**Proteins in an acid-precipitated extract of Rhizopus oryzae-fermented brewer's spent grain**

Brewer's spent grain, the barley malt residue from brewing, was fermented in the solid state by the edible mould Rhizopus oryzae, and proteins were then extracted and recovered by acid precipitation to make a protein-rich food ingredient. The product was analysed against both fungal and barley protein sequences. Acid precipitation collects proteins that become insoluble near their isoelectric point, so the extract differs from the whole fermented grain.

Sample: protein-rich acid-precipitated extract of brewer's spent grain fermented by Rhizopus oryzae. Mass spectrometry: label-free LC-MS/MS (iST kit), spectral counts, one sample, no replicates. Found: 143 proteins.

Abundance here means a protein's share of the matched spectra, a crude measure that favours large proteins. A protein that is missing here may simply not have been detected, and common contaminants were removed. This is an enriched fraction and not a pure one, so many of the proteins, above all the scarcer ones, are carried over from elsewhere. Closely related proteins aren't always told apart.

G6F51_003906 (Ricin B lectin domain-containing protein) [A0A9P7CDP2] from Rhizopus arrhizus: 5.5%; LOC123447788 (Serpin domain-containing protein) [A0A8I7B6U7] from Hordeum vulgare: 3%; G6F51_000705 (Ricin B lectin domain-containing protein) [A0A9P6YNR1] from Rhizopus arrhizus: 2.8%; G6F51_010688 (Hydrophobic surface binding protein) [A0A9P7C604] from Rhizopus arrhizus: 1.7%; P07683 (Glucoamylase 1) from Rhizopus arrhizus: 1.5%; G6F51_004924 (Aldehyde dehydrogenase domain-containing protein) [A0A9P7CCA1] from Rhizopus arrhizus: 1.4%; LOC123446973 (Cupin type-1 domain-containing protein) [A0A8I6X8S0] from Hordeum vulgare: 1.3%; G6F51_003277 (ATP synthase subunit beta) [A0A9P7CE34] from Rhizopus arrhizus: 1.2%; G6F51_008389 (Uncharacterized protein) [A0A9P7C8W2] from Rhizopus arrhizus: 1.1%; LOC123447910 (Protein disulfide-isomerase) [A0A8I7BBR7] from Hordeum vulgare: 1%; LOC123427059 (Malate synthase) [A0A8I6X558] from Hordeum vulgare: 0.86%; LOC123412063 (Sucrose synthase) [M0UKI5] from Hordeum vulgare: 0.86%; LOC123451024 (Germin-like protein) [A0A8I7B6Q0] from Hordeum vulgare: 0.86%; G6F64_005532 (Acetyl-coenzyme A synthetase) [A0A9P6XAL9] from Rhizopus arrhizus: 0.86%; LOC123449418 (ATP synthase subunit beta) [A0A8I6W7Y2] from Hordeum vulgare: 0.7%; atp1 (ATP synthase subunit alpha) [A0A191TDI3] from Hordeum vulgare: 0.7%; LOC123399942 (phosphoenolpyruvate carboxylase) [F2CR56] from Hordeum vulgare: 0.7%; LOC123406061 (RNA helicase) [A0A8I6Y2R8] from Hordeum vulgare: 0.7%.
LOC123406238 (Phosphoglycerate kinase) [A0A8I6Y0T5] from Hordeum vulgare: 0.62%; Q2XQF1 (B hordein) from Hordeum vulgare: 0.62%; TEF (Elongation factor 1-alpha) [A0A8A6TSA4] from Rhizopus arrhizus: 0.62%; G6F51_003189 (Alpha-galactosidase) [A0A9P6YIA8] from Rhizopus arrhizus: 0.62%; MDH (Malate dehydrogenase) [D6R7B7] from Rhizopus arrhizus: 0.62%; G6F64_003234 (ATP synthase subunit alpha) [A0A9P6XFD3] from Rhizopus arrhizus: 0.62%; LOC123397666 (5-methyltetrahydropteroyltriglutamate--homocysteine S-methyltransferase) [A0A8I6XN02] from Hordeum vulgare: 0.55%; LOC123452650 (Cupin type-1 domain-containing protein) [A0A8I7BA12] from Hordeum vulgare: 0.55%; Bmyl (Beta-amylase) [A0A649UJ15] from Hordeum vulgare: 0.55%; LOC123413551 (Glyceraldehyde-3-phosphate dehydrogenase) [F2CUE9] from Hordeum vulgare: 0.55%; G6F64_010033 (Citrate synthase) [A0A9P6X233] from Rhizopus arrhizus: 0.55%; LOC123424293 (Predicted protein) [F2CSK4] from Hordeum vulgare: 0.47%; AGP-L1 (Glucose-1-phosphate adenylyltransferase) [C3W8L1] from Hordeum vulgare: 0.47%; LOC123407128 (lactoylglutathione lyase) [F2CQP8] from Hordeum vulgare: 0.47%; Lox-1 (Lipoxygenase) [A0A0U5AE65] from Hordeum vulgare: 0.47%; G6F51_003894 (Pyruvate decarboxylase) [A0A9P7CDF0] from Rhizopus arrhizus: 0.47%; LOC123408950 (Cupin type-1 domain-containing protein) [A0A8I6WH70] from Hordeum vulgare: 0.47%; LOC123453182 (Tr-type G domain-containing protein) [A0A8I6YMC6] from Hordeum vulgare: 0.47%.
AMY2 (Alpha-amylase) [C3W8M9] from Hordeum vulgare: 0.47%; LOC123446918 (Cupin type-1 domain-containing protein) [A0A8I6Y3C5] from Hordeum vulgare: 0.47%; G6F51_000841 (ATP-grasp domain-containing protein) [A0A9P6YNA1] from Rhizopus arrhizus: 0.47%; GBSSI (Starch synthase, chloroplastic/amyloplastic) [D5KWD4] from Hordeum vulgare: 0.47%; G6F51_011698 (4-aminobutyrate aminotransferase) [A0A9P6XY63] from Rhizopus arrhizus: 0.39%; LOC123425415 (UDP-arabinopyranose mutase) [A0A8I6X532] from Hordeum vulgare: 0.39%; G6F51_002824 (Hsp71-like protein) [A0A9P6YK52] from Rhizopus arrhizus: 0.39%; LOC123407927 (alpha-glucosidase) [A0A8I6Z682] from Hordeum vulgare: 0.39%; LOC123449257 (hydroperoxide dehydratase) [F2CWX3] from Hordeum vulgare: 0.39%; LOC123399664 (Pyruvate kinase) [F2CX32] from Hordeum vulgare: 0.39%; LOC123446504 (Predicted protein) [F2CYL7] from Hordeum vulgare: 0.39%; G6F64_001204 (ADP/ATP translocase) [A0A9P7BXH6] from Rhizopus arrhizus: 0.39%; LOC123424790 (Xylose isomerase) [A0A8I6WGZ0] from Hordeum vulgare: 0.39%; G6F51_003709 (phosphopyruvate hydratase) [A0A9P6YH71] from Rhizopus arrhizus: 0.39%; G6F51_010108 (Pyruvate decarboxylase) [A0A9P7C6R1] from Rhizopus arrhizus: 0.39%; LOC123451934 (Dehydroascorbate reductase) [A0A8I6WZE6] from Hordeum vulgare: 0.39%; LOC123429135 (Histidine kinase/HSP90-like ATPase domain-containing protein) [A0A8I6WJX1] from Hordeum vulgare: 0.39%; G6F51_002603 (thioredoxin-dependent peroxiredoxin) [A0A9P6YJJ7] from Rhizopus arrhizus: 0.39%.
G6F64_007844 (aspartyl aminopeptidase) [A0A9P7BQU3] from Rhizopus arrhizus: 0.39%; F2D4A4 (Predicted protein) from Hordeum vulgare: 0.31%; F2CWQ8 (Isocitrate lyase) from Hordeum vulgare: 0.31%; LOC123412460 (Germin-like protein) [A0A8I7BF27] from Hordeum vulgare: 0.31%; G6F51_002744 (Amidohydrolase-related domain-containing protein) [A0A9P6YJC0] from Rhizopus arrhizus: 0.31%; LOC123445462 (Uncharacterized protein) [A0A8I6XTX1] from Hordeum vulgare: 0.31%; LOC123430522 (Caleosin) [A0A8I6XFH1] from Hordeum vulgare: 0.31%; LOC123406314 (Glyceraldehyde-3-phosphate dehydrogenase) [F2D6I8] from Hordeum vulgare: 0.31%; A0A8I6YKT2 (UTP--glucose-1-phosphate uridylyltransferase) from Hordeum vulgare: 0.31%; G6F51_012091 (Small ribosomal subunit protein uS7 domain-containing protein) [A0A9P6XX44] from Rhizopus arrhizus: 0.31%; G6F51_007197 (Minor extracellular protease vpr) [A0A9P6Y9W0] from Rhizopus arrhizus: 0.31%; LOC123413588 (Desiccation-related protein PCC13-62) [M0XIN0] from Hordeum vulgare: 0.31%; LOC123452148 (Lipoxygenase) [F2CWD2] from Hordeum vulgare: 0.31%; G6F64_000857 (Glyceraldehyde-3-phosphate dehydrogenase) [A0A9P6XJJ9] from Rhizopus arrhizus: 0.31%; LOC123449462 (Cell division cycle protein 48 homolog) [A0A8I6Y1N3] from Hordeum vulgare: 0.31%; LOC123452830 (Clathrin heavy chain) [A0A8I6XZV6] from Hordeum vulgare: 0.31%; LOC123409795 (rRNA N-glycosylase) [A0A8I6Z9Z3] from Hordeum vulgare: 0.31%; LOC123444704 (phosphoglycerate mutase (2,3-diphosphoglycerate-independent)) [M0WLI6] from Hordeum vulgare: 0.31%.
LOC123427791 (protein-disulfide reductase) [A0A8I7B831] from Hordeum vulgare: 0.31%; LOC123407150 (Catalase) [F2CPL2] from Hordeum vulgare: 0.31%; LOC123447219 (Ribonuclease) [A0A8I7B6P8] from Hordeum vulgare: 0.31%; G6F51_003684 (Amidohydrolase-related domain-containing protein) [A0A9P6YH61] from Rhizopus arrhizus: 0.31%; G6F64_006268 (Pyruvate carboxylase) [A0A9P6X929] from Rhizopus arrhizus: 0.31%; G6F51_005835 (Malate dehydrogenase) [A0A9P7CBG7] from Rhizopus arrhizus: 0.31%; G6F64_002967 (Voltage-dependent ion-selective channel) [A0A9P6XF65] from Rhizopus arrhizus: 0.31%; F2E4C2 (Predicted protein) from Hordeum vulgare: 0.31%; LOC123411228 (ADP/ATP translocase) [A0A8I6Z916] from Hordeum vulgare: 0.31%; G6F51_004965 (Glyceraldehyde-3-phosphate dehydrogenase) [A0A9P6YEB5] from Rhizopus arrhizus: 0.31%; G6F51_005581 (Isocitrate dehydrogenase) [A0A9P7CB82] from Rhizopus arrhizus: 0.31%; G6F51_006343 (Aconitate hydratase, mitochondrial) [A0A9P6YB70] from Rhizopus arrhizus: 0.31%; G6F51_001369 (Transaldolase) [A0A9P7CFS5] from Rhizopus arrhizus: 0.31%; G6F51_007748 (fumarate reductase (NADH)) [A0A9P7C9L2] from Rhizopus arrhizus: 0.31%; LOC123447439 (Predicted protein) [F2CRF1] from Hordeum vulgare: 0.31%; LOC123444459 (Aspartate aminotransferase) [A0A8I6Y1B6] from Hordeum vulgare: 0.31%; G6F64_001614 (40S ribosomal protein S9) [A0A9P6XIL7] from Rhizopus arrhizus: 0.31%; LOC123448744 (Predicted protein) [F2DIC8] from Hordeum vulgare: 0.31%.
LOC123442972 (Cell wall hydroxyproline-rich glycoprotein) [A0A8I7B4Y6] from Hordeum vulgare: 0.23%; LOC123398603 (Phosphatase PP2A regulatory subunit A/Splicing factor 3B subunit 1-like HEAT repeat domain-containing protein) [A0A8I7BEB2] from Hordeum vulgare: 0.23%; G6F51_002687 (60S ribosomal protein L22) [A0A9P7CEC9] from Rhizopus arrhizus: 0.23%; LOC123410495 (Peptidase A1 domain-containing protein) [A0A8I6Y0P7] from Hordeum vulgare: 0.23%; LOC123447463 (phosphoglucomutase (alpha-D-glucose-1,6-bisphosphate-dependent)) [A0A8I6XLS1] from Hordeum vulgare: 0.23%; LOC123449163 (Histone H4) [F2CUP3] from Hordeum vulgare: 0.23%; LOC123426801 (1,4-alpha-glucan branching enzyme) [A0A8I6XAG3] from Hordeum vulgare: 0.23%; LOC123447304 (Bifunctional inhibitor/plant lipid transfer protein/seed storage helical domain-containing protein) [A0A8I6XQ39] from Hordeum vulgare: 0.23%; G6F51_005204 (Histone H4) [A0A9P6X8W2] from Rhizopus arrhizus: 0.23%; G6F51_003424 (Peptidase S8/S53 domain-containing protein) [A0A9P6YHU6] from Rhizopus arrhizus: 0.23%; LOC123426109 (H(+)-exporting diphosphatase) [F2EFW5] from Hordeum vulgare: 0.23%; G6F51_002408 (Uncharacterized protein) [A0A9P7CFH3] from Rhizopus arrhizus: 0.23%; LOC123444457 (Predicted protein) [F2CRC2] from Hordeum vulgare: 0.23%; LOC123397912 (Cupin type-1 domain-containing protein) [A0A8I6XVR0] from Hordeum vulgare: 0.23%; LOC123445537 (Uridine 5'-monophosphate synthase) [F2E520] from Hordeum vulgare: 0.23%; LOC123429457 (Peroxidase) [F2E8K5] from Hordeum vulgare: 0.23%; LOC123450729 (Aspartic proteinase) [A0A287GN26] from Hordeum vulgare: 0.23%; LOC123401832 (UspA domain-containing protein) [A0A8I6YMM5] from Hordeum vulgare: 0.23%.
LOC123430214 (Uncharacterized protein) [A0A8I7B647] from Hordeum vulgare: 0.23%; F2CXK6 (acetyl-CoA C-acyltransferase) from Hordeum vulgare: 0.23%; LOC123449476 (Predicted protein) [F2CZ51] from Hordeum vulgare: 0.23%; LOC123442422 (Glutamate decarboxylase) [F2DC47] from Hordeum vulgare: 0.23%; LOC123406363 (Aminopeptidase) [F2DMV0] from Hordeum vulgare: 0.23%; LOC123441077 (Peroxidase) [F2E8A9] from Hordeum vulgare: 0.23%; LOC123428026 (Adenosylhomocysteinase) [A0A8I6X7P9] from Hordeum vulgare: 0.23%; G6F51_001761 (Malate synthase) [A0A9P6YLF1] from Rhizopus arrhizus: 0.23%; LOC123424419 (Alanine aminotransferase 2) [A0A287ESQ2] from Hordeum vulgare: 0.23%; A0A9P6Y832 (Peptide hydrolase) from Rhizopus arrhizus: 0.23%; G6F64_000651 (Histidine kinase/HSP90-like ATPase domain-containing protein) [A0A9P6XK12] from Rhizopus arrhizus: 0.23%; G6F51_010883 (UDP-glucose 6-dehydrogenase) [A0A9P6Y0D8] from Rhizopus arrhizus: 0.23%; G6F64_004881 (Phosphoenolpyruvate carboxykinase (ATP)) [A0A9P6XBX0] from Rhizopus arrhizus: 0.23%; G6F51_002726 (Aminopeptidase) [A0A9P6YJD6] from Rhizopus arrhizus: 0.23%; G6F51_006443 (Protein disulfide-isomerase) [A0A9P6YAY3] from Rhizopus arrhizus: 0.23%; G6F64_004678 (Actin) [A0A9P7BU46] from Rhizopus arrhizus: 0.23%; G6F51_001913 (14-3-3 domain-containing protein) [A0A9P7BQP3] from Rhizopus arrhizus: 0.23%; G6F51_000375 (Dihydrolipoyl dehydrogenase) [A0A9P7CHU2] from Rhizopus arrhizus: 0.23%.
G6F51_002703 (6-phosphogluconate dehydrogenase, decarboxylating) [A0A9P6YKD8] from Rhizopus arrhizus: 0.23%; G6F64_012982 (Elongation factor 2) [A0A9P6WW72] from Rhizopus arrhizus: 0.23%; G6F51_003445 (ATP-dependent RNA helicase eIF4A) [A0A9P6YHM8] from Rhizopus arrhizus: 0.23%; G6F51_008290 (Superoxide dismutase) [A0A9P7C8W1] from Rhizopus arrhizus: 0.23%; A0A8I6YMY5 (Serpin domain-containing protein) from Hordeum vulgare: 0.23%; LOC123411776 (Elongation factor 1-gamma 2) [M0WF40] from Hordeum vulgare: 0.23%; G6F64_012338 (NmrA-like domain-containing protein) [A0A9P6WY03] from Rhizopus arrhizus: 0.23%; G6F51_007523 (Flavodoxin-like domain-containing protein) [A0A9P6Y8H2] from Rhizopus arrhizus: 0.23%; G6F51_005874 (Nucleoside diphosphate kinase) [A0A9P7CB84] from Rhizopus arrhizus: 0.23%; LOC123445015 (Fructose-bisphosphate aldolase) [F2CXT7] from Hordeum vulgare: 0.23%; arf1 (ADP-ribosylation factor) [Q70XK1] from Hordeum vulgare: 0.23%; LOC123399297 (Histidine kinase/HSP90-like ATPase domain-containing protein) [A0A8I6YT49] from Hordeum vulgare: 0.23%; LOC123403853 (ADP/ATP translocase) [M0WZI8] from Hordeum vulgare: 0.23%; A0A8I6XEQ7 (Germin-like protein) from Hordeum vulgare: 0.23%; G6F51_011478 (C2 domain-containing protein) [A0A9P7C535] from Rhizopus arrhizus: 0.23%; LOC123443997 (Isocitrate dehydrogenase) [A0A8I6XZL8] from Hordeum vulgare: 0.23%; F2DBD4 (60S acidic ribosomal protein P0) from Hordeum vulgare: 0.23%.

Fungal ricin B lectin-domain proteins, a hydrophobic surface binding protein and the secreted Rhizopus glucoamylase lead the list, alongside barley seed proteins including a serpin, cupin-type globulins, germin-like proteins, B hordein, beta-amylase and lipoxygenase. Barley proteins make up a larger share of the top than in the whole fermented grain, reflecting what the extraction recovers. Values are each protein's share of all spectral counts in the sample, not absolute amounts, so fine ranking among lower rows is imprecise.